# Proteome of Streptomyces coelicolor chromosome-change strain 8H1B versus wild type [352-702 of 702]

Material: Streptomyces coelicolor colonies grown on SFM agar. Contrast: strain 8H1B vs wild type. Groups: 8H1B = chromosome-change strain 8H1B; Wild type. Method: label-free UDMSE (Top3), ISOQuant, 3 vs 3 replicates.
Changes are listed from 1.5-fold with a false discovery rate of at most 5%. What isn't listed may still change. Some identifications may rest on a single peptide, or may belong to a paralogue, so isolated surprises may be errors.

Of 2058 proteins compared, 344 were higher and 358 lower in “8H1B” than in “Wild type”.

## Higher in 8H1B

| id | description | fold change | consistent replicates | q |
| --- | --- | --- | --- | --- |
| SCO0392 | Methyltransferase | 2.2x | 3/3 | 0.001 |
| SCO2910 | O-phosphoserine sulfhydrylase | 2.1x | 3/3 | 0.003 |
| SCO0797 | Integral membrane protein | 2.1x | 3/3 | 0.0001 |
| SCO5574 | HTH hxlR-type domain-containing protein | 2.1x | 2/2 | 0.008 |
| uvrB | UvrABC system protein B | 2.1x | 3/3 | 0.0002 |
| SCO4253 | Phage tail sheath family protein | 2.1x | 3/3 | 0.002 |
| SCO0934 | Integral membrane protein | 2.1x | 3/3 | 0.0002 |
| SCO5497 | Cupin type-2 domain-containing protein | 2.1x | 3/3 | 0.0003 |
| metK | S-adenosylmethionine synthase | 2.1x | 3/3 | 4e-06 |
| SCO1868 | Aminotransferase class V domain-containing protein | 2.1x | 3/3 | 0.0001 |
| SCO2285 | Oxidoreductase | 2.1x | 3/3 | 0.001 |
| SCO3194 | Lipoprotein | 2.1x | 3/3 | 0.03 |
| SCO1968 | Secreted hydrolase | 2.1x | 3/3 | 0.0001 |
| SCO1542 | Zinc finger CGNR domain-containing protein | 2.1x | 3/3 | 0.003 |
| SCO6660 | Glucose-6-phosphate dehydrogenase assembly protein OpcA | 2x | 3/3 | 9e-05 |
| SCO6084 | DNA polymerase | 2x | 3/3 | 0.006 |
| SCO2001 | Secreted protein | 2x | 3/3 | 0.008 |
| actII-2 | Probable actinorhodin transporter | 2x | 3/3 | 0.0003 |
| SCO2067 | Membrane protein | 2x | 3/3 | 0.0001 |
| SCO3224 | ABC transporter ATP-binding protein | 2x | 3/3 | 0.007 |
| SCO2592 | Exopolysaccharide phosphotransferase SCO2592 | 2x | 3/3 | 0.007 |
| SCO6705 | Secreted protein | 2x | 3/3 | 0.002 |
| SCO6566 | ROK family protein | 2x | 3/3 | 0.01 |
| fabH1 | Beta-ketoacyl-[acyl-carrier-protein] synthase III 1 | 2x | 3/3 | 0.0002 |
| SCO6011 | Xylose transport system permease protein XylH | 2x | 3/3 | 0.03 |
| trxA | Thioredoxin 1 | 2x | 3/3 | 0.006 |
| SCO5679 | Aldehyde dehydrogenase | 2x | 3/3 | 0.01 |
| aroA2 | 3-phosphoshikimate 1-carboxyvinyltransferase 2 | 2x | 3/3 | 0.0008 |
| SCO1196 | Altered inheritance of mitochondria protein 6 | 2x | 3/3 | 0.007 |
| SCO1793 | Secreted protein | 2x | 3/3 | 0.0002 |
| leuD | 3-isopropylmalate dehydratase small subunit | 2x | 3/3 | 0.0005 |
| chdC | Coproheme decarboxylase | 2x | 3/3 | 4e-05 |
| SCO5857 | FAD-dependent oxidoreductase | 2x | 3/3 | 0.002 |
| rbpA | RNA polymerase-binding protein RbpA | 1.9x | 3/3 | 0.003 |
| SCO0203 | Two-component sensor | 1.9x | 3/3 | 0.0002 |
| SCO2164 | Integral membrane efflux protein | 1.9x | 3/3 | 0.0004 |
| SCO1120 | Hydrolase | 1.9x | 3/3 | 0.006 |
| SCO5405 | Transcriptional regulator | 1.9x | 3/3 | 0.0003 |
| SCO2887 | Membrane protein | 1.9x | 3/3 | 3e-05 |
| SCO1199 | Oxidoreductase | 1.9x | 3/3 | 0.002 |
| SCO6621 | Pyrrolo-quinoline quinone repeat domain-containing protein | 1.9x | 3/3 | 0.0006 |
| SCO6471 | Citratelyase | 1.9x | 3/3 | 0.0003 |
| glpK2 | Glycerol kinase 2 | 1.9x | 3/3 | 0.0001 |
| argC | N-acetyl-gamma-glutamyl-phosphate reductase | 1.9x | 3/3 | 0.02 |
| SCO4610 | Integral membrane protein | 1.9x | 3/3 | 0.005 |
| cutR | Transcriptional regulatory protein CutR | 1.9x | 3/3 | 0.003 |
| SCO1937 |  | 1.9x | 3/3 | 5e-05 |
| SCO1836 |  | 1.9x | 3/3 | 0.002 |
| SCO1898 | Substrate binding protein | 1.9x | 3/3 | 2e-05 |
| SCO3119 | histidine kinase | 1.9x | 3/3 | 0.008 |
| SCO2637 | Serine protease (Putative secreted protein) | 1.9x | 3/3 | 0.007 |
| SCO5582 | Regulator | 1.9x | 3/3 | 0.0001 |
| SCO6661 |  | 1.9x | 3/3 | 0.0009 |
| SCO0137 | Ascorbate-specific PTS system EIIA component | 1.9x | 3/3 | 0.002 |
| SCO0608 | Regulatory protein | 1.9x | 3/3 | 5e-05 |
| SCO2105 | Transcriptional regulatory protein | 1.9x | 3/3 | 0.0005 |
| SCO0546 |  | 1.9x | 3/3 | 7e-05 |
| SCO5178 | Probable adenylyltransferase/sulfurtransferase MoeZ | 1.9x | 3/3 | 7e-05 |
| SCO6010 | Probable ABC-transport system ATP binding protein | 1.8x | 3/3 | 0.001 |
| SCO4252 | Phage tail protein | 1.8x | 3/3 | 0.0002 |
| SCO2362 | Phosphoribosyltransferase | 1.8x | 3/3 | 0.001 |
| SCO2004 | Formate dehydrogenase | 1.8x | 3/3 | 0.006 |
| SCO4086 |  | 1.8x | 3/3 | 0.001 |
| SCO3816 |  | 1.8x | 3/3 | 4e-05 |
| SCO0731 | cysteine-S-conjugate beta-lyase | 1.8x | 3/3 | 5e-05 |
| mqnC | Cyclic dehypoxanthine futalosine synthase | 1.8x | 3/3 | 0.002 |
| SCO6102 | assimilatory sulfite reductase (ferredoxin) | 1.8x | 3/3 | 0.005 |
| SCO6206 | Putative hydroxypyruvate isomerase | 1.8x | 3/3 | 0.004 |
| SCO6431 | Peptide synthase | 1.8x | 3/3 | 0.0002 |
| SCO0393 | Transferase | 1.8x | 3/3 | 0.006 |
| ptsH | Phosphocarrier protein HPr | 1.8x | 3/3 | 0.0005 |
| SCO0400 | Epimerase | 1.8x | 3/3 | 0.002 |
| SCO6009 | Solute-binding protein | 1.8x | 3/3 | 0.0005 |
| SCO2850 | 2-hydroxyhepta-2,4-diene-1,7-dioate isomerase | 1.8x | 3/3 | 0.0006 |
| mqnA | Chorismate dehydratase | 1.8x | 3/3 | 0.03 |
| SCO1924 | SUF system FeS cluster assembly SufBD core domain-containing protein | 1.8x | 3/3 | 0.0002 |
| SCO5809 | Hydrolase | 1.8x | 3/3 | 0.007 |
| SCO3791 | VWFA domain-containing protein | 1.8x | 3/3 | 0.0008 |
| SCO3815 |  | 1.8x | 3/3 | 0.0002 |
| SCO1676 | Peptidase | 1.8x | 3/3 | 0.0001 |
| SCO4288 | Trehalose 6-phosphate phosphatase | 1.8x | 3/3 | 0.01 |
| vdh | Valine dehydrogenase | 1.7x | 3/3 | 0.0002 |
| SCO2594 | Exopolysaccharide phosphotransferase SCO2594 | 1.7x | 3/3 | 0.02 |
| recA | Protein RecA | 1.7x | 3/3 | 8e-05 |
| SCO2377 | Aldo/keto reductase | 1.7x | 3/3 | 0.006 |
| SCO4109 | Oxidoreductase | 1.7x | 3/3 | 0.0001 |
| ppc | Phosphoenolpyruvate carboxylase | 1.7x | 3/3 | 0.0001 |
| SCO3834 | 3-Hydroxyacyl-CoA dehydrogenase | 1.7x | 3/3 | 0.0003 |
| ilvE | Probable branched-chain-amino-acid aminotransferase | 1.7x | 3/3 | 0.0003 |
| SCO1543 | Membrane protein | 1.7x | 3/3 | 0.005 |
| rplT | Large ribosomal subunit protein bL20 | 1.7x | 3/3 | 0.002 |
| SCO4926 |  | 1.7x | 3/3 | 0.003 |
| glmS | Glutamine--fructose-6-phosphate aminotransferase [isomerizing] | 1.7x | 3/3 | 0.003 |
| SCO1112 | Oxidoreductase | 1.7x | 3/3 | 0.001 |
| SCO6109 | Secreted hydrolase | 1.7x | 3/3 | 0.002 |
| SCO2695 | Sulfatase-modifying factor enzyme-like domain-containing protein | 1.7x | 3/3 | 0.003 |
| actII-3 | Putative membrane protein ActII-3 | 1.7x | 3/3 | 8e-05 |
| SCO5552 | Regulator | 1.7x | 3/3 | 8e-05 |
| SCO3197 | 1-phosphofructokinase | 1.7x | 3/3 | 0.0007 |
| SCO2764 | Lipoprotein | 1.7x | 3/3 | 0.02 |
| SCO3052 | UDP-glucose 6-dehydrogenase | 1.7x | 3/3 | 0.0005 |
| SCO2270 | Membrane protein | 1.7x | 3/3 | 0.003 |
| SCO5510 | Dehydrogenase | 1.7x | 3/3 | 0.0006 |
| dxr | 1-deoxy-D-xylulose 5-phosphate reductoisomerase | 1.7x | 3/3 | 0.0002 |
| SCO1906 | Secreted protein | 1.7x | 3/3 | 0.0003 |
| SCO2590 | Glycosyltransferase | 1.7x | 3/3 | 0.006 |
| SCO1477 |  | 1.7x | 3/3 | 0.006 |
| SCO4899 | SalK | 1.7x | 3/3 | 0.03 |
| dxs1 | 1-deoxy-D-xylulose-5-phosphate synthase 1 | 1.7x | 3/3 | 0.007 |
| SCO2999 | Uncharacterized protein | 1.7x | 3/3 | 0.0001 |
| SCO3824 | ABC-type xenobiotic transporter | 1.7x | 3/3 | 0.0001 |
| SCO5355 |  | 1.7x | 3/3 | 0.0002 |
| SCO3577 | Ion-transporting ATPase | 1.7x | 3/3 | 0.01 |
| SCO0388 | Uncharacterized protein | 1.7x | 3/3 | 0.003 |
| SCO2736 |  | 1.7x | 3/3 | 3e-05 |
| SCO3013 | DNA-binding response regulator MtrA | 1.7x | 3/3 | 0.0004 |
| SCO6131 | Carboxypeptidase | 1.6x | 3/3 | 0.01 |
| SCO2168 | PspA/IM30 family protein | 1.6x | 3/3 | 0.0008 |
| SCO3667 | Secreted solute-binding protein | 1.6x | 3/3 | 0.002 |
| nadA | Quinolinate synthase | 1.6x | 3/3 | 0.004 |
| SCO0408 | Probable methyltransferase | 1.6x | 3/3 | 0.02 |
| SCO3899 | Myo-inositol-1-phosphate synthase GAPDH-like domain-containing protein | 1.6x | 3/3 | 0.0005 |
| fbpC | Fe(3+) ions import ATP-binding protein FbpC | 1.6x | 3/3 | 0.002 |
| ligA1 | DNA ligase 1 | 1.6x | 3/3 | 0.001 |
| SCO5775 |  | 1.6x | 3/3 | 0.0001 |
| SCO5999 |  | 1.6x | 3/3 | 6e-05 |
| SCO0645 |  | 1.6x | 3/3 | 0.05 |
| csd | Probable cysteine desulfurase | 1.6x | 3/3 | 0.0007 |
| SCO0888 | Secreted protein | 1.6x | 3/3 | 0.004 |
| SCO3817 |  | 1.6x | 3/3 | 0.0003 |
| SCO2014 |  | 1.6x | 3/3 | 0.006 |
| SCO3275 | MerR-family transcriptional regulator | 1.6x | 3/3 | 0.001 |
| SCO6220 | RHS repeat-associated core domain-containing protein | 1.6x | 3/3 | 0.01 |
| SCO0923 | succinate dehydrogenase | 1.6x | 3/3 | 0.03 |
| SCO7013 | Sugar-binding lipoprotein | 1.6x | 3/3 | 0.04 |
| SCO5044 |  | 1.6x | 3/3 | 0.0002 |
| SCO1654 | Two-component response regulator | 1.6x | 3/3 | 9e-05 |
| SCO5407 | AIM24 family protein | 1.6x | 3/3 | 0.001 |
| SCO6148 | Radical SAM protein | 1.6x | 3/3 | 0.0009 |
| disA | DNA integrity scanning protein DisA | 1.6x | 3/3 | 0.001 |
| SCO0615 | Secreted protein | 1.6x | 3/3 | 0.003 |
| SCO3829 |  | 1.6x | 3/3 | 0.001 |
| SCO2287 | Oxidoreductase | 1.6x | 3/3 | 0.003 |
| SCO4118 | TetR-family transcriptional regulator | 1.6x | 3/3 | 0.0007 |
| SCO4490 | Decarboxylase SCD69.10 | 1.6x | 3/3 | 0.002 |
| SCO1938 | Glucose-6-phosphate dehydrogenase assembly protein OpcA | 1.6x | 3/3 | 0.0007 |
| SCO3317 | uroporphyrinogen-III C-methyltransferase | 1.6x | 3/3 | 0.01 |
| SCO3078 | Secreted protein | 1.6x | 3/3 | 0.003 |
| SCO4869 |  | 1.6x | 3/3 | 0.0003 |
| rpsR1 | Small ribosomal subunit protein bS18A | 1.6x | 3/3 | 0.004 |
| SCO6723 | Oxidoreductase (Putative secreted protein) | 1.6x | 3/3 | 0.003 |
| SCO3573 | Nudix hydrolase domain-containing protein | 1.6x | 3/3 | 0.008 |
| SCO6027 | Acetyl-coa acetyltransferase (Thiolase) | 1.6x | 3/3 | 0.0005 |
| cimA | (R)-citramalate synthase | 1.6x | 3/3 | 0.004 |
| SCO2593 | Uncharacterized protein | 1.6x | 3/3 | 0.007 |
| SCO2369 | Alkyl hydroperoxide reductase E | 1.6x | 3/3 | 0.0003 |
| SCO2532 | PhoH-like protein | 1.6x | 3/3 | 0.0007 |
| SCO7412 | Pyruvate dehydrogenase (Pyruvate oxidase) | 1.6x | 3/3 | 0.001 |
| aroK | Shikimate kinase | 1.6x | 3/3 | 0.01 |
| SCO6730 | Racemase | 1.6x | 3/3 | 0.0001 |
| guaA | GMP synthase [glutamine-hydrolyzing] | 1.5x | 3/3 | 0.006 |
| SCO2371 |  | 1.5x | 3/3 | 0.0004 |
| SCO5172 | Hydrolase | 1.5x | 3/3 | 0.02 |
| eno1 | Enolase 1 | 1.5x | 3/3 | 9e-05 |
| SCO6709 | DNA ligase D polymerase domain-containing protein | 1.5x | 3/3 | 0.04 |
| SCO4156 | Two-component systen response regulator | 1.5x | 3/3 | 0.007 |
| SCO0401 | Aminotransferase | 1.5x | 3/3 | 0.003 |
| SCO5423 |  | 1.5x | 3/3 | 8e-05 |
| SCO0462 | 2-dehydropantoate 2-reductase | 1.5x | 3/3 | 0.0002 |
| SCO2582 | Peptidase M48 domain-containing protein | 1.5x | 3/3 | 8e-05 |
| prfA | Peptide chain release factor 1 | 1.5x | 3/3 | 0.01 |
| SCO4474 | Integral membrane protein | 1.5x | 3/3 | 0.02 |
| SCO5777 |  | 1.5x | 3/3 | 0.0001 |
| SCO1901 | 2-deoxy-scyllo-inosamine dehydrogenase | 1.5x | 3/3 | 0.0003 |
| SCO5337 | XRE family transcriptional regulator | 1.5x | 3/3 | 0.004 |
| SCO5774 |  | 1.5x | 3/3 | 0.03 |

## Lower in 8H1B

| id | protein name | fold change | consistent replicates | q |
| --- | --- | --- | --- | --- |
| SCO6622 | ATP/GTP binding protein | 2.1x | 3/3 | 0.006 |
| SCO1785 | Iron-siderophore uptake system ATP-binding component | 2.1x | 3/3 | 0.03 |
| SCO1156 | Pyridoxamine 5'-phosphate oxidase N-terminal domain-containing protein | 2.1x | 3/3 | 0.01 |
| SCO1105 | Secreted protein | 2.1x | 3/3 | 0.002 |
| SCO3008 | Two-component system response regulator | 2.1x | 3/3 | 1e-05 |
| SCO3296 | Oxidoreductase | 2.1x | 3/3 | 0.0001 |
| SCO5116 |  | 2.1x | 3/3 | 4e-05 |
| SCO3463 | Phosphorylase | 2.1x | 3/3 | 0.0001 |
| SCO2838 | Glucanase | 2x | 3/3 | 0.0003 |
| SCO6501 |  | 2x | 3/3 | 0.0006 |
| SCO4860 | Secreted hydrolase | 2x | 3/3 | 0.007 |
| SCO7360 | YrdC-like domain-containing protein | 2x | 2/2 | 0.0008 |
| SCO2365 | Tellurium resistance | 2x | 3/3 | 0.0007 |
| SCO6085 | Aminoglycoside phosphotransferase domain-containing protein | 2x | 3/3 | 0.002 |
| SCO4828 |  | 2x | 3/3 | 0.003 |
| SCO5583 | Ammonium transporter | 2x | 3/3 | 0.0002 |
| SCO6312 |  | 2x | 3/3 | 0.0006 |
| SCO7371 | Hemerythrin-like domain-containing protein | 2x | 3/3 | 0.03 |
| SCO2487 |  | 2x | 3/3 | 0.0003 |
| SCO5642 | TIR domain-containing protein | 2x | 3/3 | 0.0004 |
| SCO2770 |  | 2x | 3/3 | 0.03 |
| SCO4331 | Molecular chaperone Hsp90 | 2x | 3/3 | 0.0002 |
| SCO2035 | Membrane protein | 2x | 3/3 | 2e-05 |
| SCO3290 | CD-NTase-associated protein 12/Pycsar effector protein TIR domain-containing protein | 2x | 3/3 | 9e-05 |
| hisF | Imidazole glycerol phosphate synthase subunit HisF | 2x | 3/3 | 8e-05 |
| SCO5661 | GP-PDE domain-containing protein | 2x | 3/3 | 0.01 |
| SCO3377 | BlaI/MecI/CopY family transcriptional regulator | 2x | 3/3 | 0.0003 |
| SCO7072 | DhaL domain-containing protein | 2x | 3/3 | 0.001 |
| SCO3187 | Putative regulatory protein FmdB zinc ribbon domain-containing protein | 2x | 3/3 | 0.0004 |
| SCO6976 | 5-deoxy-glucuronate isomerase | 2x | 3/3 | 0.0006 |
| SCO0666 |  | 1.9x | 3/3 | 0.006 |
| pksC | Serine/threonine-protein kinase PksC | 1.9x | 3/3 | 0.001 |
| SCO5028 | Protein PhoH2 | 1.9x | 3/3 | 0.0003 |
| pglY | ATPase PglY | 1.9x | 3/3 | 9e-05 |
| SCO5115 |  | 1.9x | 3/3 | 0.0002 |
| SCO5241 | DAGKc domain-containing protein | 1.9x | 3/3 | 0.0007 |
| SCO6029 | Two-component regulator | 1.9x | 3/3 | 0.005 |
| SCO5315 | Putative polyketide cyclase | 1.9x | 3/3 | 0.003 |
| SCO0247 | Sporulation protein | 1.9x | 3/3 | 0.02 |
| SCO6375 | Secreted protein | 1.9x | 3/3 | 0.0004 |
| atpH | ATP synthase subunit delta | 1.9x | 3/3 | 0.0002 |
| SCO1068 | Maleylpyruvate isomerase family mycothiol-dependent enzyme | 1.9x | 3/3 | 0.008 |
| SCO0768 | Lipoprotein | 1.9x | 3/3 | 0.01 |
| SCO1529 | Membrane protein | 1.9x | 3/3 | 0.01 |
| thrB | Homoserine kinase | 1.9x | 3/3 | 0.0003 |
| SCO1048 | Secreted protein | 1.9x | 3/3 | 6e-05 |
| SCO3289 | Large membrane protein | 1.9x | 3/3 | 2e-05 |
| clpP3 | ATP-dependent Clp protease proteolytic subunit 3 | 1.9x | 3/3 | 0.02 |
| SCO1348 | DUF3037 domain-containing protein | 1.9x | 3/3 | 0.001 |
| psd | Phosphatidylserine decarboxylase proenzyme | 1.9x | 3/3 | 0.002 |
| SCO2276 | Deferrochelatase | 1.9x | 3/3 | 0.0006 |
| SCO5015 | Secreted protein | 1.9x | 3/3 | 0.0005 |
| SCO2792 |  | 1.9x | 3/3 | 9e-05 |
| SCO3806 | DUF2867 domain-containing protein | 1.8x | 3/3 | 0.004 |
| SCO2153 | Secreted protein | 1.8x | 2/2 | 0.005 |
| SCO2524 | Uncharacterized protein | 1.8x | 3/3 | 3e-05 |
| SCO5605 | Uncharacterized protein | 1.8x | 3/3 | 0.01 |
| SCO6534 |  | 1.8x | 3/3 | 0.02 |
| atpC | ATP synthase epsilon chain | 1.8x | 3/3 | 0.0006 |
| SCO3288 | Integral membrane protein | 1.8x | 3/3 | 5e-05 |
| SCO2816 | Luciferase-like domain-containing protein | 1.8x | 3/3 | 0.0007 |
| SCO6040 | Lipoprotein | 1.8x | 3/3 | 0.01 |
| SCO2616 | Membrane protein | 1.8x | 3/3 | 0.002 |
| SCO6975 | Acetolactate synthase | 1.8x | 3/3 | 0.0004 |
| SCO0494 | Iron-siderophore binding lipoprotein | 1.8x | 3/3 | 2e-05 |
| SCO1856 | Precorrin-6Y C5,15-methyltransferase | 1.8x | 3/3 | 0.02 |
| SCO4636 | UPF0336 protein SCO4636 | 1.8x | 3/3 | 0.0001 |
| SCO4768 | Two-component regulator | 1.8x | 3/3 | 0.002 |
| lexA | LexA repressor | 1.8x | 3/3 | 0.0001 |
| SCO5112 |  | 1.8x | 3/3 | 0.001 |
| SCO4566 |  | 1.8x | 3/3 | 0.0002 |
| SCO1088 | Oxidoreductase | 1.8x | 3/3 | 0.0003 |
| SCO5244 |  | 1.8x | 3/3 | 7e-05 |
| SCO2958 | Transcriptional regulator | 1.8x | 3/3 | 0.0002 |
| SCO5459 | enoyl-CoA hydratase | 1.8x | 3/3 | 0.0001 |
| SCO1472 | Conserved hypothetical Sun-family protein SCL6.29c | 1.8x | 3/3 | 0.03 |
| SCO4325 |  | 1.8x | 3/3 | 0.0004 |
| SCO3857 | Regulatory protein | 1.8x | 3/3 | 0.0003 |
| SCO3844 | Secreted protein | 1.8x | 3/3 | 0.01 |
| SCO4179 | Ferric nitrobindin-like protein | 1.8x | 3/3 | 0.0008 |
| SCO2253 | HTH cro/C1-type domain-containing protein | 1.7x | 3/3 | 0.007 |
| SCO3941 | Serine/threonineprotein kinase | 1.7x | 3/3 | 0.0006 |
| SCO5666 | Aldehyde dehydrogenase | 1.7x | 3/3 | 0.04 |
| SCO7466 |  | 1.7x | 2/2 | 0.02 |
| SCO1698 | MaoC-like domain-containing protein | 1.7x | 3/3 | 0.006 |
| SCO5249 | Nucleotide-binding protein | 1.7x | 3/3 | 4e-05 |
| SCO0526 | Possible oxidoreductase | 1.7x | 3/3 | 0.01 |
| SCO5466 | Hydrolase | 1.7x | 3/3 | 0.0001 |
| SCO4644 | Putative adenosine/adenine deaminase | 1.7x | 3/3 | 0.003 |
| SCO2486 |  | 1.7x | 3/3 | 0.02 |
| SCO2447 | Trypsin-co-occurring domain-containing protein | 1.7x | 3/3 | 5e-05 |
| SCO2748 |  | 1.7x | 2/2 | 0.006 |
| SCO6106 | Acyl-CoA dehydrogenase | 1.7x | 3/3 | 0.008 |
| SCO2530 | Metalloprotease | 1.7x | 3/3 | 0.01 |
| gcvT | Aminomethyltransferase | 1.7x | 3/3 | 0.001 |
| SCO6068 |  | 1.7x | 3/3 | 0.01 |
| SCO1141 | YjbQ family protein | 1.7x | 3/3 | 0.0003 |
| SCO0201 | Integral membrane protein SCJ12.13c | 1.7x | 3/3 | 0.002 |
| SCO0592 | FAD-binding PCMH-type domain-containing protein | 1.7x | 3/3 | 0.0006 |
| SCO5319 | 16.7 kDa protein in whiE locus | 1.7x | 3/3 | 0.04 |
| SCO2822 | Decarboxylase | 1.7x | 3/3 | 0.0001 |
| SCO5622 | Transcriptional regulator | 1.7x | 3/3 | 0.02 |
| SCO2321 | Secreted protein | 1.7x | 3/3 | 0.05 |
| SCO0741 | Oxidoreductase | 1.7x | 3/3 | 0.0001 |
| SCO6224 | Secreted protein | 1.7x | 3/3 | 0.003 |
| SCO2068 | Secreted alkaline phosphatase | 1.7x | 3/3 | 0.002 |
| SCO2012 | Branched chain amino acid transport ATP-binding protein | 1.7x | 3/3 | 0.0003 |
| SCO1087 | Aldolase | 1.6x | 3/3 | 0.002 |
| SCO4593 | NAD(P)-binding domain-containing protein | 1.6x | 3/3 | 0.001 |
| SCO1624 | Acetyltransferase | 1.6x | 3/3 | 0.03 |
| SCO4987 | D-amino acid deaminase | 1.6x | 3/3 | 0.03 |
| SCO6236 | DNA-binding protein | 1.6x | 3/3 | 0.004 |
| SCO6978 | Carbohydrate kinase | 1.6x | 3/3 | 0.001 |
| glgE1 | Alpha-1,4-glucan:maltose-1-phosphate maltosyltransferase 1 | 1.6x | 3/3 | 0.0006 |
| SCO4764 | Dehydrogenase | 1.6x | 3/3 | 0.002 |
| SCO2522 | Uncharacterized protein | 1.6x | 3/3 | 0.002 |
| SCO2011 | Branched chain amino acid transport ATP-binding protein | 1.6x | 3/3 | 0.0002 |
| SCO5195 | TerD domain-containing protein | 1.6x | 3/3 | 0.001 |
| SCO2397 | Oxidoreductase | 1.6x | 3/3 | 0.01 |
| SCO6828 | Secreted protein | 1.6x | 3/3 | 0.001 |
| SCO3247 | Acyl CoA oxidase | 1.6x | 3/3 | 0.002 |
| SCO3307 | SAM-dependent methyltransferase | 1.6x | 3/3 | 0.0001 |
| SCO6476 | Adenylosuccinate lyase | 1.6x | 3/3 | 0.0002 |
| SCO2664 | Sugar-binding protein | 1.6x | 3/3 | 0.02 |
| SCO0405 | SAM-dependent methyltransferase | 1.6x | 3/3 | 0.001 |
| SCO6484 | PAS domain-containing protein | 1.6x | 3/3 | 0.008 |
| SCO6488 | Acyl-peptide hydrolase | 1.6x | 3/3 | 0.004 |
| uppS1 | Isoprenyl transferase 1 | 1.6x | 3/3 | 0.05 |
| SCO0588 |  | 1.6x | 3/3 | 0.0007 |
| nuoG | NADH-quinone oxidoreductase subunit G | 1.6x | 3/3 | 0.0004 |
| SCO5840 | Transcriptional regulator | 1.6x | 3/3 | 0.05 |
| SCO4858 | Succinate dehydrogenase membrane subunit | 1.6x | 3/3 | 0.007 |
| SCO1851 |  | 1.6x | 3/3 | 0.02 |
| SCO2761 | Secreted tripeptidyl aminopeptidase | 1.6x | 3/3 | 5e-05 |
| nuoH | NADH-quinone oxidoreductase subunit H | 1.6x | 3/3 | 0.0007 |
| SCO2949 |  | 1.6x | 3/3 | 0.003 |
| SCO7327 | Circadian input-output histidine kinase CikA | 1.6x | 3/3 | 0.002 |
| SCO1759 | Transferase | 1.6x | 3/3 | 0.02 |
| SCO0320 | Zinc-binding dehydrogenase | 1.6x | 2/2 | 0.03 |
| pat | Aromatic amino acid aminotransferase | 1.6x | 3/3 | 0.003 |
| SCO4961 | MarR-family transcriptional regulator | 1.6x | 3/3 | 0.0002 |
| SCO5390 | Alkanal monooxygenase (Luciferase) | 1.6x | 3/3 | 0.02 |
| SCO3748 |  | 1.6x | 3/3 | 0.04 |
| SCO3999 | Lipoprotein | 1.6x | 2/2 | 0.05 |
| SCO0399 | Membrane protein | 1.6x | 3/3 | 0.05 |
| SCO1548 | Transcription factor zinc-finger domain-containing protein | 1.6x | 3/3 | 0.03 |
| SCO0929 | SAM-dependent methyltransferase | 1.6x | 3/3 | 0.01 |
| scoF | Cold shock protein ScoF | 1.6x | 3/3 | 0.0001 |
| SCO4055 | Alcohol dehydrogenase | 1.6x | 3/3 | 0.04 |
| atpG | ATP synthase gamma chain | 1.6x | 3/3 | 0.0002 |
| atpF | ATP synthase subunit b | 1.6x | 3/3 | 0.0001 |
| pepE | Peptidase E | 1.5x | 3/3 | 0.02 |
| SCO1038 | Glyoxalase-like domain-containing protein | 1.5x | 3/3 | 0.003 |
| SCO3856 | Peptidyl-prolyl cis-trans isomerase | 1.5x | 3/3 | 0.007 |
| def1 | Peptide deformylase 1 | 1.5x | 3/3 | 0.01 |
| SCO5480 | Oligopeptide ABC transporter ATP-binding protein | 1.5x | 3/3 | 0.0008 |
| SCO2771 | Phosphatase SCO2771 | 1.5x | 3/3 | 0.02 |
| trpB | Tryptophan synthase beta chain | 1.5x | 3/3 | 0.002 |
| SCO2769 | Acetolactate synthase | 1.5x | 3/3 | 0.004 |
| allB | Allantoinase | 1.5x | 3/3 | 0.0006 |
| SCO0767 | SpoIIE family protein phosphatase | 1.5x | 3/3 | 0.002 |
| SCO4571 |  | 1.5x | 3/3 | 0.02 |
| murE | UDP-N-acetylmuramoyl-L-alanyl-D-glutamate--2,6-diaminopimelate ligase | 1.5x | 3/3 | 0.004 |
| SCO7028 | Sugar-binding lipoprotein | 1.5x | 3/3 | 0.01 |
| SCO4589 | Aminopeptidase (Putative secreted protein) | 1.5x | 3/3 | 0.02 |
| SCO5367 |  | 1.5x | 3/3 | 0.0006 |
| SCO1622 | 5'-3' exonuclease | 1.5x | 3/3 | 0.0004 |
| lgt1 | Phosphatidylglycerol--prolipoprotein diacylglyceryl transferase 1 | 1.5x | 3/3 | 0.0009 |
| SCO2754 | Xylose isomerase-like TIM barrel domain-containing protein | 1.5x | 3/3 | 0.001 |
| SCO4881 | Polysaccharide biosynthesis related protein | 1.5x | 3/3 | 0.006 |
| SCO1319 | Membrane protein | 1.5x | 3/3 | 0.03 |
| SCO1198 | Acyl-CoA dehydrogenase | 1.5x | 3/3 | 0.003 |
| SCO3024 | Transport protein | 1.5x | 3/3 | 0.0002 |
| atpD | ATP synthase subunit beta | 1.5x | 3/3 | 0.0006 |
| SCO4077 |  | 1.5x | 3/3 | 0.0006 |